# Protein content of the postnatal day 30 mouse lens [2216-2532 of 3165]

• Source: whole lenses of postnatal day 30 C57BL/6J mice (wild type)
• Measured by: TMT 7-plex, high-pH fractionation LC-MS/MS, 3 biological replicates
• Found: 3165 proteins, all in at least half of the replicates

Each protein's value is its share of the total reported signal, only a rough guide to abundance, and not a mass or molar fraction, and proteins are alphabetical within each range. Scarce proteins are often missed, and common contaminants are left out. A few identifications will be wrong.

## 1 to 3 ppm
gene,accession
Acaa2,Q8BWT1
Acad11,Q80XL6
Acbd6,Q9D061
Acox1,Q9R0H0
Acsf2,Q8VCW8
Acss3,Q14DH7
Adam9,Q61072
Add3,Q9QYB5
Adnp,Q9Z103
Adprs,Q8CG72
Ahsp,Q9CY02
Aifm1,Q9Z0X1
Akap12,Q9WTQ5
Akt1s1,Q9D1F4
Akt2,Q60823
Amdhd2,Q8JZV7
Anks1a,P59672
App,P12023
Appbp2,Q9DAX9
Arfgef2,A2A5R2
Arglu1,Q3UL36
Arhgap17,Q3UIA2
Arhgef7,Q9ES28
Arih2,Q9Z1K6
Arl8a,Q8VEH3
Arl8b/Arl8a,Q9CQW2
Armc8,Q9DBR3
Asap2,Q7SIG6
Atg4b,Q8BGE6
Atg7,Q9D906
Babam2,Q8K3W0
Bid,P70444
Bnip1,Q6QD59
Bpnt2,Q80V26
Brcc3,P46737
Brd4/Brd2/Brd3,Q9ESU6
Bsdc1,Q80Y55
Btbd17,Q9DB72
Bud31,Q6PGH1
Bysl,O54825
Carnmt1,Q80UY1
Cbfb,Q08024
Cc2d1b,Q8BRN9
Ccdc85c,E9Q6B2
Ccny,Q8BGU5
Cd99l2,Q8BIF0
Cdc26,Q99JP4
Cdc42bpb,Q7TT50
Cdk11b,P24788
Cfap20,Q8BTU1
Cfap418,Q3UJP5
Cgnl1,Q6AW69
Chid1,Q922Q9
Chlsn,Q9CXL3
Chmp6,P0C0A3
Ciao1,Q99KN2
Cisd2,Q9CQB5
Clic4,Q9QYB1
Clptm1,Q8VBZ3
Clpx,Q9JHS4
Clybl,Q8R4N0
Cnot9,Q9JKY0
Cnpy3,Q9DAU1
Cnpy4,Q8BQ47
Cntf,P51642
Cog4,Q8R1U1
Commd8,Q9CZG3
Cops7b,Q8BV13
Coro7,Q9D2V7
Cpsf1,Q9EPU4
Cpsf2,O35218
Cpsf3,Q9QXK7
Cr1l,Q64735
Creld2,Q9CYA0
Crim1,Q9JLL0
Crtap,Q9CYD3
Csrp2,P97314
Cst3,P21460
Ctsa,P16675
Ctsl,P06797
Cyb5r1,Q9DB73
Ddx20,Q9JJY4
Dhrs7b,Q99J47
Dhx32,Q8BZS9
Dicer1/Dop1b/Fyco1/…,Q8R418
Dnajc5,P60904
Dnase2b,Q9QY48
Dnmt1,P13864
Dohh,Q99LN9
Dop1b,Q3UHQ6
Dpcd,Q8BPA8
Dpm3,Q9D1Q4
Dpysl4,O35098
Drap1,Q9D6N5
Efnb2,P52800
Ehd4/Ehd1,Q9EQP2
Emc1,Q8C7X2
Enoph1,Q8BGB7
Ephx1,Q9D379
Epm2aip1,Q8VEH5
Erc1,Q99MI1
Exoc5,Q3TPX4
Exosc7,Q9D0M0
Faim,Q9WUD8
Fam114a1,Q9D281
Fcho2,Q3UQN2
Fgg,Q8VCM7
Fip1l1,Q9D824
Fmr1,P35922
Fn1,P11276
Fundc2,Q9D6K8
Galnt1,O08912
Gatad2a,Q8CHY6
Gc,P21614
Gdpd1,Q9CRY7
Gemin5,Q8BX17
Gigyf2,Q6Y7W8
Gltp,Q9JL62
Gmppa,Q922H4
Gnaq,P21279
Golga2,Q921M4
Golm2,Q6P2L7
Gosr2,O35166
Gprasp1,Q5U4C1
Gpsm1,Q6IR34
Grcc10,O35127
Grn,P28798
Gtf2f2,Q8R0A0
Gys1,Q9Z1E4
Hdac2,P70288
Hexa,P29416
Hint2,Q9D0S9
Hmgcl,P38060
Hopx,Q8R1H0
Hpcal1,P62748
Hsdl1,Q8BTX9
Ier3ip1,Q9CR20
Ift25,Q9D6H2
Ik,Q9Z1M8
Ilkap,Q8R0F6
Inf2,Q0GNC1
Ints3,Q7TPD0
Isyna1,Q9JHU9
Itga2,Q62469
Itpk1,Q8BYN3
Itsn1,Q9Z0R4
Ivd,Q9JHI5
Jagn1,Q5XKN4
Lancl2,Q9JJK2
Larp7,Q05CL8
Lmnb2,P21619
Lpcat1,Q3TFD2
Lrrc40,Q9CRC8
Lyar,Q08288
Maoa,Q64133
Map4k5,Q8BPM2
Mat2b,Q99LB6
Mccc1,Q99MR8
Mcmbp,Q8R3C0
Mdk,P12025
Mfap1b,C0HKD9
Mfge8,P21956
Mfn2,Q80U63
Mix23,Q8R3Q6
Mogs,Q80UM7
Mpc2,Q9D023
Mrpl37,Q921S7
Mrps34,Q9JIK9
Mta2,Q9R190
Mthfs,Q9D110
Nat10,Q8K224
Nck1,Q99M51
Ndrg4,Q8BTG7
Ndufa7,Q9Z1P6
Ndufa8,Q9DCJ5
Ndufs8,Q8K3J1
Ndufv2,Q9D6J6
Nln,Q91YP2
Nop2,Q922K7
Nsdhl,Q9R1J0
Nubp1,Q9R060
Nucb2,P81117
Nudt9,Q8BVU5
Nufip2,Q5F2E7
Nup160,Q9Z0W3
Nup54,Q8BTS4
Nup62,Q63850
Nxf1,Q99JX7
Osbpl9,A2A8Z1
Otud7b,B2RUR8
Otulin,Q3UCV8
Pabpn1,Q8CCS6
Pacs2,Q3V3Q7
Paf1,Q8K2T8
Pam16,Q9CQV1
Pc,Q05920
Pcbp4,P57724
Pdhx,Q8BKZ9
Pdia5,Q921X9
Pef1,Q8BFY6
Pelp1,Q9DBD5
Pgpep1,Q9ESW8
Pld3,O35405
Pnn,O35691
Pnpla6,Q3TRM4
Poglut1,Q8BYB9
Polr1c,P52432
Polr2e,Q80UW8
Polr2h,Q923G2
Ppl,Q9R269
Ppp1r11,Q8K1L5
Ppp2r5c,Q60996
Ppp2r5e/Ppp2r5b,Q61151
Ppp4r1,Q8K2V1
Ppp6r1,Q7TSI3
Preb,Q9WUQ2
Prkaa2,Q8BRK8
Prkg1,P0C605
Prmt7,Q922X9
Prp4k,Q61136
Prpf31,Q8CCF0
Prpf4,Q9DAW6
Prrc2a,Q7TSC1
Prxl2b,Q9DB60
Psmg2,Q9EST4
Ptk2,P34152
Ptk7,Q8BKG3
Ptprf,A2A8L5
Ptrh2,Q8R2Y8
Pwp1,Q99LL5
Pyroxd1,Q3TMV7
Q6PIU9,Q6PIU9
Q8C5K5,Q8C5K5
Q91WE4,Q91WE4
Qrich1,Q3UA37
Rab12,P35283
Rab2b,P59279
Rab4b,Q91ZR1
Rabggta,Q9JHK4
Ralgapb,Q8BQZ4
Rap2b,P61226
Rap2c/Rap2b/Rap2a,Q8BU31
Rbm22,Q8BHS3
Riok3,Q9DBU3
Rnps1,Q99M28
Rpap3,Q9D706
Rprd1b,Q9CSU0
Rufy1,Q8BIJ7
Samhd1,Q60710
Sap18,O55128
Scrib,Q80U72
Scrn3,Q3TMH2
Sdhd,Q9CXV1
Sec63,Q8VHE0
Sf3b4,Q8QZY9
Sf3b6,P59708
Sh3bgrl,Q9JJU8
Shmt1,P50431
Sil1,Q9EPK6
Sin3b,Q62141
Slc1a4,O35874
Slc25a1,Q8JZU2
Slc25a20,Q9Z2Z6
Slmap,Q3URD3
Smad2,Q62432
Smarcc2,Q6PDG5
Smchd1,Q6P5D8
Smyd2,Q8R5A0
Snap29,Q9ERB0
Snrpf,P62307
Sntb1,Q99L88
Sort1,Q6PHU5
Specc1,Q5SXY1
Spon1,Q8VCC9
Spryd4,Q91WK1
Spta1,P08032
Sqstm1,Q64337
Srsf10,Q9R0U0
Ssbp1,Q9CYR0
Ssu72,Q9CY97
Stam2,O88811
Strn,O55106
Supt16h,Q920B9
Tbc1d9b,Q5SVR0
Tceal5,Q8CCT4
Thoc2,B1AZI6
Thoc3,Q8VE80
Timm9,Q9WV98
Tjp2,Q9Z0U1
Tmco1,Q921L3
Tom1l1,Q923U0
Tox4,Q8BU11
Trim2,Q9ESN6
Trmt1l,A2RSY6
Tst,P52196
Ttc5,Q99LG4
Tubg1,P83887
Ube2q1,Q7TSS2
Ufsp2,Q99K23
Usp19,Q3UJD6
Vac14,Q80WQ2
Vat1l,Q80TB8
Vcpip1,Q8CDG3
Vps18,Q8R307
Vps53,Q8CCB4
Wdr11,Q8K1X1
Wdr18,Q4VBE8
Wdr37,Q8CBE3
Xrcc5,P27641
Yap1,P46938
Ythdf2/Ythdf3,Q91YT7
Ythdf3,Q8BYK6
Zcchc3,Q8BPK2
Zfand6,Q9DCH6
Znf207,Q9JMD0
Znf330,Q922H9
Zw10,O54692